== PF3D7_0623600 (Branchpoint-bridging protein) in Plasmodium falciparum ==

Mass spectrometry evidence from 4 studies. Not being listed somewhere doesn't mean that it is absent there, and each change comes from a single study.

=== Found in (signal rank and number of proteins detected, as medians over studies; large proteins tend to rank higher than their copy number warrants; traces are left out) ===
- cultured cells (Plasmodium falciparum with Homo sapiens) — #1000 of 2500 (1 study)
- asexual blood stage (Plasmodium falciparum with Homo sapiens) — #2000 of 5900 (1 study)
- gametocytes — #1800 of 4300 (1 study)
- cultured cells — #1700 of 3800 (2 studies, 1600 to 1800)